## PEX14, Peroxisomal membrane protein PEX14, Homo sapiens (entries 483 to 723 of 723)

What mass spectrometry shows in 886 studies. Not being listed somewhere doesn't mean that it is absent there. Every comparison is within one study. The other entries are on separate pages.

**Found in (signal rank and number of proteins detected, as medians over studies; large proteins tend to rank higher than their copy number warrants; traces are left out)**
- SK-N-BE(2) cells | rank 3700 of 6600 (2 studies, 3400 to 4000)
- H4 cells | rank 3300 of 5100 (1 study)
- tonsil | rank 3300 of 5000 (1 study)
- tumor pericytes | rank 3500 of 5600 (1 study)
- QBI-293 cells | rank 3900 of 7000 (1 study)
- myocardium | rank 3600 of 6000 (1 study)
- sperm | rank 3300 of 5000 (4 studies, 2400 to 5900)
- SNU-423 cells | rank 3800 of 6600 (1 study)
- MEL202 R625G-DEG cells | rank 4200 of 7900 (1 study)
- mesenchymal stem cells | rank 3900 of 6900 (2 studies, 3500 to 4300)
- adrenal gland | rank 3700 of 6300 (1 study)
- midbrain organoids | rank 3800 of 6300 (1 study)
- interventricular septum | rank 3500 of 5400 (1 study)
- pancreatic tumor | rank 4300 of 8200 (2 studies, 3700 to 5000)
- A673 cells | rank 3700 of 5900 (2 studies, 3600 to 3700)
- iPSC-derived microglia | rank 3900 of 6700 (2 studies, 3800 to 4100)
- blastocyst | rank 3700 of 5800 (1 study)
- LM3 cells | rank 3500 of 5300 (1 study)
- anterior lens capsule | rank 3600 of 5500 (1 study)
- skin organoid epidermis | rank 4100 of 7100 (1 study)
- melanoma cells | rank 3800 of 6100 (2 studies, 3000 to 4700)
- kidney cortex | rank 3900 of 6200 (1 study)
- Ishikawa cells | rank 4100 of 6800 (1 study)
- placenta barrier model | rank 4200 of 7000 (1 study)
- K029A cells | rank 4100 of 6600 (1 study)
- prostate cancer organoids | rank 4200 of 7100 (1 study)
- lymphoma cell lines | rank 4800 of 9100 (1 study)
- iPSC-derived midbrain progenitor cells | rank 4100 of 6700 (1 study)
- A549-hACE2 cells | rank 4200 of 6700 (1 study)
- A549-hACE2 cells (Homo sapiens with Severe acute respiratory syndrome coronavirus 2) | rank 4200 of 6700 (1 study)
- DU145 cells | rank 4000 of 6000 (1 study)
- A549-ACE2 cells (Homo sapiens with Severe acute respiratory syndrome-related coronavirus) | rank 3900 of 5700 (1 study)
- colorectal tumor | rank 5200 of 10000 (1 study)
- COR-L24 cells | rank 4900 of 8500 (1 study)
- IMR-90 cells | rank 4600 of 7500 (1 study)
- Merkel cell carcinoma xenograft tumor (Homo sapiens with Mus musculus) | rank 5600 of 11000 (1 study)
- OV81.2 cells | rank 4600 of 7200 (1 study)
- SW1990 cells | rank 4600 of 7000 (1 study)
- CD34+ hematopoietic stem/progenitor cells | rank 4900 of 7000 (1 study)
- BE(2)-C cells | rank 5100 of 7400 (1 study)
- KCNR cells | rank 5700 of 8700 (1 study)
- Mast97 cells | rank 6000 of 8700 (1 study)

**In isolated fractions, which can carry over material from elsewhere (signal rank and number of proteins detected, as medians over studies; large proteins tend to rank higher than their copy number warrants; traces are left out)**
- lung adenocarcinoma cell lines, membranes | rank 200 of 2200 (1 study)
- hippocampus, lysis buffer extract | rank 310 of 4300 (1 study)
- K562 cells, mitochondria insoluble fraction | rank 320 of 2700 (1 study)
- retina, lysis buffer extract | rank 460 of 4400 (1 study)
- retina, RIPA buffer extract | rank 610 of 4600 (1 study)
- HEK293 cells, mitochondria | rank 790 of 6900 (3 studies, 750 to 1100)
- adipocytes, mitochondria | rank 450 of 2000 (1 study)
- HEK293T cells, REEP5-positive ER membrane vesicles | rank 650 of 3700 (1 study)
- HEK293T cells, SEC61b-positive ER membrane vesicles | rank 440 of 1700 (1 study)
- glioblastoma cells, mitochondria-associated membranes | rank 930 of 7500 (1 study)
- PNT2 cells, membranes | rank 600 of 3000 (1 study)
- U2OS cells, mitochondria-enriched membranes | rank 710 of 3900 (1 study)
- HEK293T cells, mitochondria | rank 680 of 2800 (2 studies, 610 to 740)
- MDA-MB-231 cells, membranes | rank 850 of 4300 (1 study)
- NCCIT cells, membranes | rank 760 of 3400 (1 study)
- retinal pigment epithelium, mitochondria-enriched fraction | rank 900 of 4100 (1 study)
- induced pluripotent stem cells, mitochondria-enriched membranes | rank 800 of 3300 (1 study)
- N/TERT keratinocytes, cell surface | rank 750 of 2800 (1 study)
- HCT116 cells, membranes | rank 930 of 3800 (1 study)
- NCI-H358 cells in decellularized lung scaffold, extracellular matrix extract (Homo sapiens with Rattus norvegicus) | rank 820 of 3000 (1 study)
- NGP cells, plasma membrane | rank 1100 of 5500 (1 study)
- K562 cells, mitochondria | rank 870 of 3100 (1 study)
- HAP1 cells, mitochondria | rank 820 of 2700 (1 study)
- rhabdomyosarcoma cells, membranes | rank 1000 of 4500 (1 study)
- hippocampus, RIPA buffer extract | rank 1000 of 4200 (1 study)
- foreskin fibroblasts, nucleus | rank 1100 of 4500 (1 study)
- fibroblasts, organelles | rank 1400 of 6700 (1 study)
- RPE1 cells, chromatin | rank 1200 of 4600 (1 study)
- HEK293T cells, microsomes | rank 1400 of 6400 (1 study)
- fibroblasts, organelles (Homo sapiens with Murine respirovirus) | rank 1500 of 6700 (1 study)
- neuroblastoma xenograft, plasma membrane | rank 1200 of 4500 (1 study)
- PC-3 cells, membranes | rank 1300 of 4600 (1 study)
- iPSC-derived cardiac fibroblast matrix, decellularized extracellular matrix | rank 1600 of 5700 (1 study)
- metastatic melanoma tissue, extracellular vesicles | rank 1700 of 6000 (1 study)
- engineered vascular tissue, soluble extract | rank 2400 of 8100 (1 study)

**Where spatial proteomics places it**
- peroxisome | U2OS cells, Flp-In 293 cells, MRC-5 cells, fibroblasts, liver, HEK293 cells, SGBS adipocytes, THP-1 cells, iNeurons, iPSC-CMs, CFBE41o- cells

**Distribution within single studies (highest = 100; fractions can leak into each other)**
- HCC70 cells 100, BT-549 cells 94, HCC1187 cells 81, HCC1954 cells 72, down to LCC2 cells 54
- hepatocytes 100, hepatic stellate cells 48, Kupffer cells 46, liver sinusoidal endothelial cells 25
- HT-29 cells 100, induced pluripotent stem cells 62, RKO cells 49
- Mono-Mac-6 cells 100, SET-2 cells 99, HL-60 cells 86, MM6 cells 80, down to SIG-M5 cells 34
- G-361 cells 100, A375 cells 85, SK-MEL-1 cells 83, SH-4 cells 68, down to SK-MEL-3 cells 43
- KYSE-270 cells 100, SU.86.86 cells 87, TT cells 79, COR-L24 cells 13
- fractions of trophectoderm stem cells: nanovesicles 100, whole 28
- CAL-33 cells 100, HEK293T cells 97, Jurkat cells 75, SK-N-AS cells 48
- adipocytes 100, white adipose tissue 84, stromal vascular fraction 26
- SNU-387 cells 100, HLE cells 80, PH5CH hepatocytes 62, HepG2 cells 46, down to PLC/PRF/5 cells 14
- K562 cells 100, BLM cells 91, MCF7 cells 75, A431 cells 71, down to SK-MEL-147 cells 37
- MIA PaCa-2 cells 100, Panc 10.05 cells 93, PANC-1 cells 82, AsPC-1 cells 78, down to SW1990 cells 22
- SNU-387 cells 100, HLE cells 82, PH5CH-LTm cells 72, PH5CH cells 63, down to PLC/PRF/5 cells 14
- SH-SY5Y cells 100, NLF cells 55, NBL-S cells 48
- KURAMOCHI cells 100, NIH:OVCAR-3 cells 96, OVSAHO cells 84, A2780 cells 78, down to CaOV3 cells 46
- MOLM-16 cells 100, K562 cells 83, NOMO-1 cells 40
- fractions of HEK293T cells: REEP5-positive ER membrane vesicles 100, microsomes 40, whole 14
- fractions of HEK293T cells: SEC61b-positive ER membrane vesicles 100, microsomes 73, whole 30
- fractions of MDA-MB-231 cells: motile vesicles 100, blebbisomes 66, large extracellular vesicles 66, small extracellular vesicles 1

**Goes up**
- adrenal gland tissue from children | adrenocortical tumour vs normal adrenal tissue | 1.5x (n=32)
- primary B cells isolated from human peripheral blood and cultured | EBV infection (7 days) vs uninfected | 1.3x (n=3)
- primary B cells isolated from human peripheral blood and cultured | EBV infection (14 days) vs uninfected | 1.4x (n=3)
- primary B cells isolated from human peripheral blood and cultured | EBV infection (28 days) vs uninfected | 1.6x (n=3)
- chromatin fraction of human BLaER1 cells | 24 h after induction vs uninduced, both DMSO vehicle | 1.5x (n=3)
- surgically resected breast tissue from patients with triple-negative breast cancer | triple-negative breast tumor vs matched adjacent non-tumor tissue | 1.6x (n=9)
- human BT-549 breast cancer cells vs human MCF-10A breast epithelial cells | BT-549 triple-negative breast cancer cells vs non-tumorigenic MCF-10A cells | 3.6x (n=9)
- primary chronic lymphocytic leukemia B cells from peripheral blood of patients, cultured ex vivo | 96 h after BCR stimulation vs before stimulation | 1.8x (n=6)
- 10-week cortical organoids differentiated from human induced pluripotent stem cells vs human induced pluripotent stem cells (UCLiOO017-A-1 line) | cortical organoids (IDMA medium) vs undifferentiated iPSCs | 1.9x (n=3)
- 10-week cortical organoids differentiated from human induced pluripotent stem cells vs human induced pluripotent stem cells (UCLiOO017-A-1 line) | cortical organoids (BrainPhys medium) vs undifferentiated iPSCs | 1.8x (n=3)
- adipocytes differentiated in culture from stromal vascular fraction cells of human subcutaneous adipose tissue | rosiglitazone vs solvent control | 2.6x (n=7)
- microdissected parenchymal regions of pancreas from pancreatic ductal adenocarcinoma patients | neoplastic parenchyma vs histologically healthy acinar parenchyma | 4.6x (n=9)
- human gingival fibroblasts cultured in vitro | HSV-1 infection 36 h vs 0 h | 1.5x (n=3)
- human gingival fibroblasts cultured in vitro | HSV-1 infection 48 h vs 0 h | 1.6x (n=3)
- human gingival fibroblasts cultured in vitro | HSV-1 infection 72 h vs 0 h | 1.7x (n=3)
- human HEK293 cells | MRPS27 knockout vs wild type | 1.8x (n=4)
- human HFF-1 foreskin fibroblasts | HCMV infection (72 h) vs mock, in ZAP knockout cells | 1.5x (n=4)
- proliferative early-passage human IMR90 lung fibroblasts | Inflachromene (5 days) vs untreated | 1.6x (n=3)
- induced hepatocytes differentiated from human iPSCs in culture vs human induced pluripotent stem cells | induced hepatocytes vs iPSCs, both control | 2x (n=5)
- day-12 induced neurons derived from human H9 embryonic stem cells | ATG12 knockout vs wild type | 1.5x (n=3)
- human H9 embryonic stem cell-derived induced neurons at day 20 of differentiation | ATG12 knockout vs wild type | 1.4x (n=4)
- human iPSC-derived endothelial cells vs human induced pluripotent stem cells | iPSC-derived endothelial cells (day 21) vs undifferentiated iPSCs | 1.7x (n=3)
- human NGN3-inducible iPSC-derived neurons (NGN3m line) differentiated in culture | day 1 vs day 0 of doxycycline-induced NGN3 differentiation | 1.5x (n=3)
- human NGN3-inducible iPSC-derived neurons (NGN3m line) differentiated in culture | day 5 vs day 0 of doxycycline-induced NGN3 differentiation | 1.8x (n=3)
- human Ff-I01 iPSCs differentiated into hepatocyte-like cells in 2D culture | day 7 of differentiation vs day 0 iPSCs | 1.9x (n=3)
- human Ff-I01 iPSCs differentiated into hepatocyte-like cells in 2D culture | day 13 of differentiation vs day 0 iPSCs | 1.6x (n=3)
- human Ff-I01 iPSCs differentiated into hepatocyte-like cells in 2D culture | day 17 of differentiation vs day 0 iPSCs | 3.1x (n=2)
- human Ff-I01 iPSCs differentiated into hepatocyte-like cells in 2D culture | day 21 of differentiation vs day 0 iPSCs | 2.3x (n=3)
- human jejunal enteroids derived from adult stem cells | apical-out suspension culture vs Matrigel culture, both in differentiation medium for 6 days | 2.2x (n=4)
- lysosomes isolated by Lyso-IP from human K562 CRISPRi cells (total lysosomal extract) | ATP6V1E1 knockdown vs non-targeting control | 1.6x (n=3)
- immortalized human KM155C25 skeletal muscle satellite cells | differentiation day 3 (72 h) vs proliferating myoblasts (day -1) | 1.4x (n=3)
- immortalized human KM155C25 skeletal muscle satellite cells | differentiation day 4 (96 h) vs proliferating myoblasts (day -1) | 1.6x (n=3)
- fresh-frozen tumour tissue from patients with liver or bile duct cancers | hepatocellular carcinoma vs intrahepatic cholangiocarcinoma on normal liver | 2.9x (n=6)
- liver biopsies from adults | NASH vs healthy liver | 2.2x (n=4)
- human LNCaP cells | compound T (48 h) vs DMSO | 1.7x (n=3)
- monocyte-derived myeloid cells from healthy human blood donors vs monocytes from healthy human blood donors | M1 macrophages vs monocytes | 3.2x (n=3)
- monocyte-derived myeloid cells from healthy human blood donors vs monocytes from healthy human blood donors | M2 macrophages vs monocytes | 2.9x (n=3)
- human MDA-MB-231 breast cancer cells vs human MCF-10A breast epithelial cells | MDA-MB-231 triple-negative breast cancer cells vs non-tumorigenic MCF-10A cells | 3.8x (n=9)
- monocyte-derived myeloid cells from healthy human blood donors | CAF-induced MDSC vs immature dendritic cells | 1.7x (n=3)
- pancreatic cells differentiated in vitro from human embryonic stem cell line HUES8 | day 59 duct-like organoids vs day 13 pancreatic progenitors | 1.4x (n=3)
- human ReNcell neural stem cells differentiated into neurons | day 8 vs day 0 of neuronal induction, 2D culture | 1.6x (n=2)
- human ReNcell neural stem cells differentiated into neurons | day 18 vs day 0 of neuronal induction, 2D culture | 1.8x (n=2)
- human ReNcell neural stem cells differentiated into neurons | day 8 vs day 0 of neuronal induction, 3D culture | 1.3x (n=2)
- human ReNcell neural stem cells differentiated into neurons | day 18 vs day 0 of neuronal induction, 3D culture | 1.6x (n=2)
- in vitro differentiated human SGBS adipocytes | rosiglitazone vs DMSO (8 days) | 1.7x (n=3)
- in vitro differentiated human SGBS adipocytes | 10 µM TBBPS vs DMSO (8 days) | 1.6x (n=4)
- human SH-SY5Y neuroblastoma cells | differentiation for 10 days vs undifferentiated, wild type | 2.3x (n=3)
- undifferentiated human THP-1 monocytic cells | 20 nm ammonium gold nanoparticles (15 µg/mL, 24 h) vs untreated | 1.9x (n=3)
- PMA-differentiated human THP-1 macrophages | MVA infection (12 h) vs mock-infected (12 h) | 1.3x (n=2)
- PMA-differentiated human THP-1 macrophages | MVA infection with cytosine arabinoside (12 h) vs mock-infected (12 h) | 1.3x (n=2)
- PMA-differentiated human THP-1 macrophages vs human THP-1 cells | PMA-differentiated M0 macrophages vs undifferentiated THP-1 monocytes | 1.9x (n=3)
- human U251 glioblastoma cells under continuous temozolomide treatment | temozolomide for 6 days vs untreated | 1.8x (n=5)
- human WERI-RB1 retinoblastoma cells | etoposide-resistant WERI-ETOR vs parental WERI-RB1 | 1.7x (n=5)

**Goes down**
- FACS-sorted erythroid cells from in vitro differentiation of human CD34+ hematopoietic stem and progenitor cells | orthochromatic stage vs polychromatophilic stage | 1.8x (n=4)
- patient-derived GNS166 glioma stem cells cultured as adherent neural stem cell cultures | 5 µM FRB44 vs untreated | 2x (n=4)
- patient-derived GNS166 glioma stem cells cultured as adherent neural stem cell cultures | 5 µM FRB56 vs untreated | 1.9x (n=4)
- human FreeStyle 293-F (HEK293) suspension cells | AAV5 triple transfection (72 h) vs mock transfection | 2x (n=3)
- human HEK293T cells | POMGNT1 knockout vs wild type | 3x (n=5)
- human Huh7.5 hepatoma cells transduced with lentivirus | dengue virus 2 infection vs mock, in empty-vector control cells | 1.8x (n=5)
- H9 human embryonic stem cells differentiating into induced neurons by NGN2 induction | day 4 vs day 0 of neuronal differentiation | 1.3x (n=2)
- human JMSU1 bladder cancer cells | erdafitinib-resistant vs parental | 1.7x (n=3)
- human K562 cells with SNORD98 gene inactivated | PMA vs untreated, in SNORD98-inactivated cells | 2x (n=4)
- human K562 cells with SNORD91A gene inactivated | PMA vs untreated, in SNORD91A-inactivated cells | 1.6x (n=4)
- human K562 chronic myeloid leukemia cells and their imatinib-resistant derivative ImR | imatinib-resistant ImR vs parental K562, both drug-free | 1.7x (n=4)
- kidney organoids differentiated from human induced pluripotent stem cells | day 34 vs day 22 of differentiation | 2.7x (n=3)
- human LNCaP prostate cancer cells vs human RWPE-1 benign prostate epithelial cells | LNCaP prostate cancer cells vs benign RWPE-1 cells, both in MEM | 2.4x (n=3)
- human MEL202 uveal melanoma cells with SF3B1 R625G mutation | talazoparib (50 nM, 48 h) vs DMSO | 1.4x (n=3)
- human MEL202 R625G-DEG (SF3B1 revertant, degron knock-in) uveal melanoma cells | talazoparib (50 nM, 48 h) vs DMSO | 1.3x (n=2)
- primary human monocyte-derived macrophages differentiated in vitro from blood CD14+ monocytes | M2c (M-CSF, then IL-10) vs M1 (GM-CSF, then LPS and IFN-γ) | 3.5x (n=4)
- chromatin fraction of human U2OS cells | H2O2 (20 min) vs untreated | 1.9x (n=4)
- chromatin fraction of human U2OS cells | H2O2 (60 min) vs untreated | 2.8x (n=4)

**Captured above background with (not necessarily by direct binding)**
- streptavidin pull-downs of biotinylated proteins from human cells expressing TurboID constructs | TurboID-KCNK3 pull-down vs YFP or empty-vector control | quantified only in TurboID-KCNK3 (n=4)
- streptavidin pull-downs of biotinylated proteins from human cells expressing APEX constructs | APEX-KCNK3 pull-down vs YFP or empty-vector control | quantified only in APEX-KCNK3 (n=3)
- miniTURBO proximity-labeling pull-downs from human cells stably expressing HA-miniTURBO constructs | N-terminally tagged ULK1 proximity labeling vs HA-miniTURBO-GFP | 3x (n=3)
- miniTURBO proximity-labeling pull-downs from human cells stably expressing HA-miniTURBO constructs | C-terminally tagged ULK1 proximity labeling vs HA-miniTURBO-GFP | 3.6x (n=3)
- Sid-bait resin pull-downs from human cultured cells | Sid bait pull-down vs resin without bait, untreated cells | quantified only in untreated, Sid (n=3)
- streptavidin pull-downs from human cells expressing miniTurbo-OPTN-GFP | biotin labeling vs no biotin, both after bafilomycin A1 pretreatment | 30x (n=4)
- anti-FLAG pull-downs from human HaCaT keratinocytes expressing FLAG-tagged dengue virus envelope protein | wild-type envelope pull-down vs control pull-down | 3.9x (n=3)
- GFP-Trap pull-downs from doxycycline-induced human Flp-In T-REx 293 cells | GFP-FIP200 pull-down vs GFP alone, complete medium | 59x (n=3)
- GFP-Trap pull-downs from doxycycline-induced human Flp-In T-REx 293 cells | GFP-FIP200 pull-down vs GFP alone, EBSS starvation for 2 h | 70x (n=3)
- streptavidin pull-downs of biotinylated proteins from human HEK293 Flp-In T-REx cells expressing FLAG-TurboID constructs | RNPS1 RRM-TurboID vs NLS-TurboID control | quantified only in RNPS1 RRM (n=4)
- streptavidin pull-downs of biotinylated proteins from human HEK293 cells | APEX2-CFTR WT pull-down vs non-transfected cells | quantified only in APEX2-CFTR WT (n=3)
- streptavidin pull-downs of biotinylated proteins from human HEK293 cells | TurboID-CFTR WT pull-down vs non-transfected cells | quantified only in TurboID-CFTR WT (n=4)
- APEX2 proximity-labelling streptavidin pull-downs from human HEK293 Flp-In T-REx cells | APEX2-ULK1 vs APEX2 alone, both with non-targeting siRNA | 3.4x (n=3)
- streptavidin pull-downs of biotinylated proteins from human HEK293 DPP9 knockout Flp-In T-REx cells | HA-miniTurboID-DPP9 S730A pull-down vs cells without bait, both with thapsigargin | quantified only in mTB-DPP9 S730A bait (n=2)
- human 293T cells expressing APEX2 alone or APEX2-tagged ER exit site components | APEX2-SEC12 vs APEX2 alone, in TECPR2 mutant cells | quantified only in MUT SEC12 (n=4)
- human 293T cells expressing APEX2 alone or APEX2-tagged ER exit site components | APEX2-SEC13 vs APEX2 alone, in TECPR2 mutant cells | quantified only in MUT SEC13 (n=4)
- streptavidin pull-downs of APEX2-labelled proteins from human HEK293T cells expressing APEX2 fusion constructs | wild-type ZFP36L1-APEX2 pull-down vs GFP-APEX2 control | 2.3x (n=3)
- anti-FLAG pull-downs from mitochondria of human HEK293T cells | TOMM22-FLAG pull-down vs empty vector pull-down, both after tBu-PhoX crosslinking | quantified only in TOMM22-FLAG crosslinked (n=5)
- human HEK293T cells expressing EMC3-mScarlet epitope-tag constructs | ER-tag anti-HA IP vs control-tag IP | quantified only in ER IP (n=3)
- anti-GFP pull-downs from human HEK293T cells transfected with GFP constructs | BBS4-GFP pull-down vs GFP alone | quantified only in BBS4 bait (n=4)
- anti-GFP pull-downs from human HEK293T cells transfected with GFP constructs | BBS6-GFP pull-down vs GFP alone | quantified only in BBS6 bait (n=4)
- anti-p53 (DO1) RIME pull-downs from nuclei of human HepG2 cells | p53 pull-down vs IgG control, in starvation medium | quantified only in p53 starvation (n=3)
- probe-labelled proteins enriched by NeutrAvidin pull-down from human Jurkat cells | probe 5b (2 µM, 1 h) vs DMSO | 8.9x (n=3)
- anti-Migfilin or control IgG immunoprecipitates from human KP4 pancreatic cancer cells | anti-Migfilin pull-down vs control IgG pull-down | quantified only in Migfilin IP (n=3)
- streptavidin pull-downs of biotinylated proteins from human MRC-5/hTERT lung fibroblasts expressing TurboID fusions | IFNAR2-TurboID vs Lyn11-GFP-TurboID, no IFN-α2 | quantified only in IFNAR2 0 min (n=3)
- streptavidin pull-downs of biotinylated proteins from human MRC-5/hTERT lung fibroblasts expressing TurboID fusions | IFNAR2-TurboID vs Lyn11-GFP-TurboID, both with IFN-α2 for 60 min | quantified only in IFNAR2 60 min (n=3)
- streptavidin pull-downs of biotinylated proteins from human MRC-5/hTERT lung fibroblasts expressing TurboID fusions | TYK2-TurboID vs TurboID-GFP-NES, both with IFN-α2 for 120 min | 3x (n=3)
- StcE E447D mucin pull-downs from human SK-BR-3 breast cancer cell lysate vs human SK-BR-3 breast cancer cell lysate | StcE E447D pull-down vs unenriched lysate | 11x (n=3)
- APEX2 proximity-labelling streptavidin pull-downs from human U2OS Flp-In T-REx cells expressing mitochondria-anchored FRB-FIS1 | APEX2-ULK1 wild type vs APEX2 alone, both tethered to mitochondria | 3.3x (n=3)
- APEX2 proximity-labelling streptavidin pull-downs from human U2OS Flp-In T-REx cells expressing mitochondria-anchored FRB-FIS1 | APEX2-ULK1-K46I vs APEX2 alone, both tethered to mitochondria | 11x (n=3)

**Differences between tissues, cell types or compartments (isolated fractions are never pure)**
- Homo sapiens A549 cells | late vs early endosomes, infected without amphotericin B | 1.7x lower (n=3)
- Homo sapiens | primary adipocytes vs stromal vascular fraction | 3.3x higher (n=7)
- Homo sapiens CD4+ T cells | membrane/organelle fraction vs cytosol, resting cells | 7.3x higher (n=3)
- Homo sapiens | fibroblasts vs iPSCs | 1.5x higher (n=3)
- Homo sapiens | foreskin fibroblasts vs H9 embryonic stem cells | 1.3x higher (n=3)
- Homo sapiens | foreskin fibroblasts vs HS980 embryonic stem cells | 1.5x higher (n=3)
- Homo sapiens foreskin fibroblasts | nuclear vs cytoplasmic fraction, mock-infected | 6.3x higher (n=3)
- Homo sapiens HBMEC/ciB cells | plasma membrane vs crude membrane in HBMEC/ciB cells | 1.7x lower (n=3)
- human HEK293T cells expressing cleavable epitope-tagged REEP5 | microsomes vs cell lysate | 2.6x higher (n=3)
- human HEK293T cells expressing cleavable epitope-tagged SEC61b | microsomes vs cell lysate | 2.2x higher (n=3)
- Homo sapiens | HT-29 cells vs iPSCs | 1.6x higher (n=3)
- Homo sapiens | HUVECs vs iPSCs | 1.8x higher (n=3)
- Homo sapiens iPSC-derived cortical neurons | neurites vs somata, wild-type ZNF804A | 4.6x lower (n=5)
- Homo sapiens | KURAMOCHI vs CAOV3 cells | 1.9x higher (n=6)
- sorted cells of the IDH1-mutant astrocytoma-derived line LGG275 after growth factor withdrawal | CD44-negative GLAST-negative oligodendrocyte-like cells vs CD44-positive GLAST-positive astrocyte-like cells | 1.9x lower (n=3)
- Homo sapiens | liver sinusoidal endothelial cells vs hepatocytes | 4.1x lower (n=3)
- extracellular vesicles from human MDA-MB-231 breast cancer cells | MoVes vs small EVs | 54x higher (n=3)
- Homo sapiens | PC3 vs 22RV1 cells, both vehicle controls in full medium | 1.6x lower (n=2)
- Homo sapiens trophectoderm stem cells | extruded nanovesicles vs whole cell lysate | 2.5x higher (n=5)
- Homo sapiens | whole adipose tissue vs stromal vascular fraction | 3x higher (n=7)

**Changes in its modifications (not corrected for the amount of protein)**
- K34 acetylation (O75381): human JJN3 multiple myeloma cells | KANSL2 knockout vs wild type | 1.6x higher (n=4)
- S232 phosphorylation (O75381): human BL-2 Burkitt lymphoma cells | 30 min anti-IgM stimulation vs unstimulated, both with DMSO solvent | 1.5x higher (n=2)
- S232 phosphorylation (O75381): human cardiac myocytes (HCM) in culture | 10% serum (10 min) vs untreated | 2.6x higher (n=4)
- S234 phosphorylation (O75381): human RPE-1 retinal pigment epithelial cells | DYRK1A(WT)-SFB overexpression vs parental | 1.4x higher (n=4)
- S252 phosphorylation (O75381): human cardiac myocytes (HCM) in culture | 10% serum (10 min) vs untreated | 440x higher (n=4)
- S260 phosphorylation (O75381): human BT-474 cells | 10% serum (10 min) vs untreated | 61x lower (n=4)
- S265 phosphorylation (O75381): human 59M ovarian cancer cells | CT45 siRNA vs control siRNA, untreated | 2.5x lower (n=4)
- S265 phosphorylation (O75381): human 59M ovarian cancer cells | CT45 siRNA vs control siRNA, carboplatin | 1.9x lower (n=4)
- S274 phosphorylation (O75381): human 5637 bladder cancer cells | hypoxia and glucose deprivation vs normoxia and glucose-replete | quantified only in 5637 normoxia (n=3)
- S274 phosphorylation (O75381): human foreskin fibroblast HFF-1 cells | monkeypox virus infection (12 h) vs mock | quantified only in mock 12 h (n=5)
- S275 phosphorylation (O75381): human NCI-H358 lung cancer cells | MRTX1257 (72 h) vs DMSO | 1.7x lower (n=4)
- S275 phosphorylation (O75381): human skin-derived mast cells cultured from skin | SCF (30 min) vs untreated | 2.1x lower (n=3)
- S275 phosphorylation (O75381): human skin-derived mast cells cultured from foreskin tissue | SCF (30 min) vs untreated | 2.1x lower (n=3)
- S275 phosphorylation (O75381): human SW-480 colorectal adenocarcinoma cells | LB-100 (4 µM, 12 h) vs untreated | 3.1x lower (n=4)
- S282 phosphorylation (O75381): human NCI-H358 lung cancer cells | MRTX1257 (72 h) vs DMSO | 1.6x lower (n=4)
- S282 phosphorylation (O75381): primary human monocyte-derived macrophages differentiated in vitro from blood CD14+ monocytes | M2a (M-CSF, then IL-4 and IL-13) vs M1 (GM-CSF, then LPS and IFN-γ) | 3.8x lower (n=4)
- S282 phosphorylation (O75381): human OVCAR5 ovarian cancer cells | cisplatin for 24 h vs untreated, V5 control cells | 2.1x lower (n=4)
- S282 phosphorylation (O75381): human OVCAR5 ovarian cancer cells | cisplatin for 24 h vs untreated, V5-CT45 cells | 3.3x lower (n=4)
- S282 phosphorylation (O75381): human SW837 colorectal cancer cells | MRTX1257 (72 h) vs DMSO | 1.4x lower (n=4)
- S44 phosphorylation (O75381): human D425 medulloblastoma cells | Prostetin (250 nM, 1 h) vs DMSO, both stimulated with bFGF | 1.3x lower (n=3)
- S44 phosphorylation (O75381): human DLD-1 cells | 10% serum (10 min) vs untreated | 1.9x lower (n=4)
- S44 phosphorylation (O75381): human NCI-H358 lung cancer cells | MRTX1257 (72 h) vs DMSO | 1.6x lower (n=4)
- S44 phosphorylation (O75381): human HCT116 cells | Salmonella infection (30 min) vs uninfected | 1.7x lower (n=3)